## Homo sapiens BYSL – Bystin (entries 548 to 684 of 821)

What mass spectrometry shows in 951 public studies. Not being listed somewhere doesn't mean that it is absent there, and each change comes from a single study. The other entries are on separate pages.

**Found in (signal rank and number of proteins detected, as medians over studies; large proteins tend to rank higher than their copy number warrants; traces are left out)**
  microglia — #4800 of 7200 (1 study)
  articular chondrocytes — #4800 of 7200 (1 study)
  head and neck squamous cell carcinoma tumor — #5500 of 9200 (1 study)
  prefrontal cortex — #5500 of 8500 (1 study)
  iPSC-derived dopaminergic neurons — #6000 of 8800 (1 study)

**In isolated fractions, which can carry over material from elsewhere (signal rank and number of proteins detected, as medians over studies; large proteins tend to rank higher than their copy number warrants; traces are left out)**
  KU812 cells, RNA-binding proteome — #130 of 1400 (1 study)
  SU-DHL-5 cells, chromatin — #230 of 3400 (1 study)
  HCT116 cells, nucleoli — #190 of 970 (1 study)
  RPE1 cells, chromatin — #480 of 4600 (1 study)
  HEK293 cells, polysome fractions 11-20 — #340 of 2300 (1 study)
  K562 cells, NP-40-soluble fraction — #520 of 5400 (1 study)
  U2OS cells, chromatin — #490 of 3600 (2 studies, 300 to 690)
  HEK293 cells, chromatin — #560 of 4500 (1 study)
  HEK293 cells, Sarkosyl-soluble fraction — #530 of 3300 (1 study)
  HCT116 cells, nucleus — #550 of 3500 (3 studies, 510 to 940)
  SHEP21N cells, membranes — #590 of 3200 (1 study)
  HEK293 cells, polysome fractions 9-10 — #560 of 2900 (1 study)
  KBM-7 cells, chromatin — #620 of 3200 (1 study)
  H1299 cells, nuclear inclusions — #680 of 3300 (1 study)
  HCT116 cells, membranes — #610 of 2400 (1 study)
  foreskin fibroblasts, nucleus — #880 of 4500 (1 study)
  U2OS cells, nucleus — #740 of 3100 (1 study)
  HEK293T cells, microsomes — #1100 of 6400 (1 study)
  U2OS cells, microtubule-enriched residue — #730 of 2800 (1 study)
  HEK293 cells, cytosol — #830 of 3500 (1 study)
  AMO-1 cells, cell surface — #810 of 3300 (1 study)
  MDA-MB-231 cells, nucleus — #990 of 4600 (1 study)
  pancreatic cancer cell lines, nucleus — #780 of 2800 (1 study)
  iPSC-derived cardiac fibroblast matrix, decellularized extracellular matrix — #1100 of 5700 (1 study)
  HEK293 cells, soluble fraction — #990 of 4300 (1 study)
  IMR-90 cells, insoluble fraction — #1300 of 7300 (1 study)
  K562 cells, lysosomal insoluble fraction — #1000 of 3600 (1 study)
  HEK293 cells, nucleoplasm — #1000 of 3400 (1 study)
  PC-3 cells, extracellular vesicles — #1000 of 3600 (1 study)
  Jurkat cells, extracellular vesicles — #1100 of 3600 (1 study)
  BLaER1 cells, chromatin — #1200 of 4800 (1 study)
  fibroblasts, nucleus — #1500 of 6600 (1 study)
  fibroblasts, nucleus (Homo sapiens with Murine respirovirus) — #1500 of 6600 (1 study)
  HEK293F cells, nucleus — #1300 of 5100 (1 study)
  naive pluripotent stem cells, chromatin — #1600 of 5600 (1 study)
  metastatic melanoma tissue, extracellular vesicles — #1800 of 6000 (1 study)

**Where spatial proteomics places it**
  nucleus — U2OS cells, NCI-H1975 cells, NCI-H2009 cells, NCI-H727 cells, HEK293 cells

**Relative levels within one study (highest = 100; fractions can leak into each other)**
  HCC1187 cells 100, HCC1569 cells 92, HCC1954 cells 82, BT-549 cells 77, down to HCC70 cells 50
  KOPN-8 cells cell surface 100, BEL-1 cells cell surface 36, BV-173 cells cell surface 21, EBV B lymphoblastoid cells cell surface 18, down to SUP-B15 cells cell surface 11
  U-937 cells 100, EOL-1 cells 86, HEL92.1.7 cells 84, SKM-1 cells 75, down to MM1 cells 38
  SU.86.86 cells 100, KYSE-270 cells 70, TT cells 20, COR-L24 cells 20
  2102Ep cells 100, embryonic stem cells 76, foreskin fibroblasts 35
  induced pluripotent stem cells 100, HUVEC 31, iPSC-derived endothelial cells 29
  HCT116 cells 100, HEK293T cells 94, U2OS cells 75, RPE1 cells 48
  HepG2 cells 100, HLF cells 92, PH5CH hepatocytes 71, HLE cells 67, down to SNU-387 cells 30
  A431 cells 100, Jurkat cells 86, K562 cells 83, SK-MEL-2 cells 80, down to MCF7 cells 41
  PANC-1 cells 100, HPAC cells 91, Panc 10.05 cells 75, MIA PaCa-2 cells 74, down to SW1990 cells 50
  HepG2 cells 100, HLF cells 92, PH5CM-LTb1 cells 83, PH5CH-LTm cells 77, down to SNU-387 cells 30
  GIN28 cells 100, astrocytes 83, GIN8 cells 68, GIN31 cells 48
  ES-2 cells 100, IGROV1 cells 72, A2780 cells 66, JHOC-5 cells 57, down to KURAMOCHI cells 25
  K562 cells 100, NOMO-1 cells 50, MOLM-16 cells 45
  fractions of HEK293T cells: microsomes 100, whole 71, SEC61b-positive ER membrane vesicles 48
  fractions of MDA-MB-231 cells: small extracellular vesicles 100, blebbisomes 83, motile vesicles 53, large extracellular vesicles 27

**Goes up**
  CR-1-31-B (10 nM, 36 h) vs DMSO — human A375 melanoma cells — 1.5x (n=4)
  EBV infection (2 days) vs uninfected — primary B cells isolated from human peripheral blood and cultured — 1.9x (n=3)
  EBV infection (4 days) vs uninfected — primary B cells isolated from human peripheral blood and cultured — 2x (n=3)
  EBV infection (7 days) vs uninfected — primary B cells isolated from human peripheral blood and cultured — 1.7x (n=3)
  EBV infection (14 days) vs uninfected — primary B cells isolated from human peripheral blood and cultured — 1.5x (n=3)
  EBV infection (28 days) vs uninfected — primary B cells isolated from human peripheral blood and cultured — 1.3x (n=3)
  50 µM morphine (24 h) vs untreated — extracellular vesicles released by primary human brain microvascular endothelial cells grown in culture — 2.5x (n=3)
  triple-negative breast tumor vs matched adjacent non-tumor tissue — surgically resected breast tissue from patients with triple-negative breast cancer — 2.6x (n=9)
  anti-CD3/CD28 activation with IL-2 (24 h) vs unstimulated — human CD8+ T cells isolated from peripheral blood — 4.2x (n=3)
  24 h after BCR stimulation vs before stimulation — primary chronic lymphocytic leukemia B cells from peripheral blood of patients, cultured ex vivo — 1.5x (n=6)
  48 h after BCR stimulation vs before stimulation — primary chronic lymphocytic leukemia B cells from peripheral blood of patients, cultured ex vivo — 2.8x (n=6)
  96 h after BCR stimulation vs before stimulation — primary chronic lymphocytic leukemia B cells from peripheral blood of patients, cultured ex vivo — 2.7x (n=6)
  colorectal cancer tumor vs adjacent normal tissue — colon tissue from colorectal cancer patients — 3.4x (n=45)
  invasive carcinoma vs FOXJ1-negative epithelium — laser-microdissected epithelial cells from human fallopian tube lesions and high-grade serous carcinoma — 1.5x (n=6)
  heat shock vs control — crude chromatin fraction of human HEK293 cells — 2x (n=3)
  heat shock followed by recovery vs control — crude chromatin fraction of human HEK293 cells — 1.9x (n=3)
  MLN4924 vs DMSO in complete medium — human HEK293T cells — 1.5x (n=4)
  50 µM mitragynine (24 h) vs DMSO vehicle — human HT-29 colorectal adenocarcinoma cells — 1.6x (n=5)
  iPSC 201B7 vs parental dermal fibroblasts — human induced pluripotent stem cells 201B7 vs human dermal fibroblasts HDF1388 in culture — 2.7x (n=3)
  lesional vs non-lesional skin of psoriasis patients — laser-microdissected inner epidermis (excluding stratum corneum) of human skin biopsies — 1.5x (n=8)
  passage 0 vs day 17 of differentiation — human induced pluripotent stem cells differentiated into keratinocytes in culture — 1.6x (n=5)
  CDS2 knockout vs control sgRNA — human K562 leukemia cells — 1.5x (n=4)
  hepatocellular carcinoma tumor vs adjacent non-tumor tissue — liver tissue from patients with hepatocellular carcinoma — 1.8x (n=124)
  lung tumor vs normal tumor-adjacent tissue — lung tissue of non-small cell lung cancer patients — 1.8x (n=25)
  stimulation (anti-CD3/CD28, IL-12, IL-18, 18 h) vs IL-2 only — IL-2 expanded human MAIT cells isolated from blood and cultured — 2.2x (n=4)
  PRLX-93936 (500 nM, 10 h) vs DMSO — human PANC-1 pancreatic cancer cells — 1.8x (n=3)
  signet ring carcinoma cells vs non-cancerous epithelial cells — laser-microdissected cells from formalin-fixed prostate tissue of a patient with signet ring cell carcinoma — 1.8x (n=3)
  12 h after enzymatic dissociation vs undissociated monolayer — human induced pluripotent stem cell-derived retinal pigment epithelium monolayers — 1.4x (n=3)
  48 h after enzymatic dissociation vs undissociated monolayer — human induced pluripotent stem cell-derived retinal pigment epithelium monolayers — 1.4x (n=3)
  chronic vs acute stimulation at day 6 — in vitro stimulated primary human T cells — 2x (n=3)
  H2O2 (60 min) vs untreated — chromatin fraction of human U2OS cells — 2.4x (n=4)

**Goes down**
  22Rv1 prostate cancer cells vs benign RWPE-1 cells, both in MEM — human 22Rv1 prostate cancer cells vs human RWPE-1 benign prostate epithelial cells — 1.6x (n=3)
  6-thioguanine vs untreated, in parental cells — human A375 melanoma cells — 2.7x (n=3, technical repeats)
  PR8 wild-type influenza A virus infection vs mock — human A549 cells — 1.5x (n=6)
  PR8 virus with NS1 F103/M106 infection vs mock — human A549 cells — 1.6x (n=6)
  doxycycline-induced EWSR1-FLI1 knockdown vs untreated — human A673 Ewing sarcoma cells with doxycycline-inducible EWSR1-FLI1 shRNA — 1.7x (n=3)
  osteogenic induction for 14 days vs growth medium (day 0), mock control cells — human ASC/TERT1 adipose-derived mesenchymal stem cells carrying an empty vector — 1.9x (n=3)
  24 h after induction vs uninduced, both DMSO vehicle — chromatin fraction of human BLaER1 cells — 2.3x (n=3)
  novel reassortant OROV infection vs mock — brain organoids derived from human induced pluripotent stem cells — 2.8x (n=3)
  hESC-macrophage engraftment vs no macrophages, day 3 — engineered cardiac microtissues from human embryonic stem cell-derived cardiomyocytes and fibroblasts — 1.5x (n=7)
  TWS119 (7 µmol/L) vs DMSO — chronically stimulated human primary CD8+ T cells expanded in culture — 1.9x (n=3)
  day 25 vs day 0 of differentiation — human cerebral organoids derived from stem cells — 1.6x (n=4)
  day 43 vs day 0 of differentiation — human cerebral organoids derived from stem cells — 2.1x (n=4)
  day 70 vs day 0 of differentiation — human cerebral organoids derived from stem cells — 2.4x (n=4)
  day 120 vs day 0 of differentiation — human cerebral organoids derived from stem cells — 2.4x (n=4)
  doxycycline-induced EWSR1-FLI1 knockdown vs untreated — human CHLA-10 Ewing sarcoma cells with doxycycline-inducible EWSR1-FLI1 shRNA — 1.5x (n=3)
  differentiated cells vs stem cells — differentiated epithelial cells of human colon organoids grown in vitro vs stem cells of human colon organoids grown in vitro — 1.7x (n=3)
  cortical organoids (IDMA medium) vs undifferentiated iPSCs — 10-week cortical organoids differentiated from human induced pluripotent stem cells vs human induced pluripotent stem cells (UCLiOO017-A-1 line) — 11x (n=3)
  14 days of differentiation (PBS) vs undifferentiated — human neural stem cells differentiated in culture for 14 days vs human neural stem cells in culture — 1.9x (n=3)
  embryoid body differentiation vs undifferentiated stem cells — embryoid bodies differentiated from human H9 embryonic stem cells vs human H9 embryonic stem cells — 1.4x (n=3)
  embryoid body differentiation vs undifferentiated stem cells — embryoid bodies differentiated from human HS980 embryonic stem cells vs human HS980 embryonic stem cells — 1.6x (n=3)
  polychromatophilic stage vs late basophilic stage — FACS-sorted erythroid cells from in vitro differentiation of human CD34+ hematopoietic stem and progenitor cells — 1.7x (n=4)
  orthochromatic stage vs polychromatophilic stage — FACS-sorted erythroid cells from in vitro differentiation of human CD34+ hematopoietic stem and progenitor cells — 2x (n=4)
  YRDC knockdown vs control knockdown, both in high threonine medium — human GSC456 glioblastoma stem cells — 1.4x (n=4)
  gefitinib-resistant HCC827/GR vs parental HCC827 — human HCC827 lung adenocarcinoma cells — 1.9x (n=3)
  CSC-enriched spheroids in serum-free 3D culture vs adherent parental cells in serum-containing medium — human HCT116 colorectal cancer cells — 1.9x (n=3)
  CC-885 (1 µM, 24 h) vs DMSO — human HEK293 cells — 1.7x (n=3)
  chronic heat stress 39 °C for 4 days vs 37 °C, wild type — human HEK293T cells — 1.6x (n=3)
  chronic heat stress 39 °C for 4 days vs 37 °C, Hsp90α knockout — human HEK293T cells — 2.2x (n=3)
  chronic heat stress 39 °C for 4 days vs 37 °C, Hsp90β knockout — human HEK293T cells — 2.3x (n=3)
  cysteine-free medium vs complete medium (24 h) — human HEK293T cells — 1.7x (n=4)
  14 days on 3D PDMS scaffolds vs day 0 — CD34-positive hematopoietic stem cells from mobilized peripheral blood of healthy donors, expanded in vitro — 1.7x (n=4)
  day 11 vs day 7 of culture — human hematopoietic stem cells cultured ex vivo — 4.6x (n=4)
  HK83 Δhcp vs wild-type HK83, both with A. actinomycetemcomitans JP2 — immortalized human gingival keratinocyte HGEK-16 cells — 2.6x (n=6)
  HK83 Δtle5 Δglh vs wild-type HK83, both with A. actinomycetemcomitans JP2 — immortalized human gingival keratinocyte HGEK-16 cells — 2.5x (n=6)
  sodium butyrate (0.5 mM, 5 days) vs undifferentiated — human HL-60 clone 15 cells — 1.7x (n=4)
  sodium butyrate plus IL-5 (5 days) vs undifferentiated — human HL-60 clone 15 cells — 1.7x (n=4)
  day 7 vs day 0 of differentiation — human imBMEP-A immortalized bone marrow erythroid progenitor cells — 13x (n=8)
  DMAG-17 (3 days) vs untreated — proliferative early-passage human IMR90 lung fibroblasts — 1.9x (n=3)
  induced hepatocytes vs iPSCs, both control — induced hepatocytes differentiated from human iPSCs in culture vs human induced pluripotent stem cells — 2.7x (n=5)
  Ngn2-induced neurons (18 days) vs hiPSCs — human hiPSC-derived Ngn2-induced neurons vs human hiPSCs — 5.2x (n=2)
  differentiation time point 10 vs time point 1 — human iPSC-derived NGN2-induced glutamatergic neurons — 2.9x (n=2)
  day 2 vs day 0 of neuronal differentiation — H9 human embryonic stem cells differentiating into induced neurons by NGN2 induction — 1.6x (n=2)
  day 10 vs day 0 of neuronal differentiation — H9 human embryonic stem cells differentiating into induced neurons by NGN2 induction — 1.4x (n=2)
  day 12 vs day 0 of neuronal differentiation — H9 human embryonic stem cells differentiating into induced neurons by NGN2 induction — 1.7x (n=2)
  9 days of differentiation vs undifferentiated iPSCs — human iPSC-derived NGN2-induced glial-free excitatory neurons (igNeurons) differentiated from iPSCs — 5.4x (n=3)
  day 40 neurons vs undifferentiated iPSCs — human iPSC-derived NGN2-induced glial-free excitatory neurons (igNeurons) differentiated from iPSCs — 18x (n=3)
  day 7 of neuronal induction vs undifferentiated iPSCs — human iPSC-derived cells carrying doxycycline-inducible NGN2, cultured feeder-free — 2.7x (n=3)
  day 14 of neuronal induction vs undifferentiated iPSCs — human iPSC-derived cells carrying doxycycline-inducible NGN2, cultured feeder-free — 2.6x (n=3)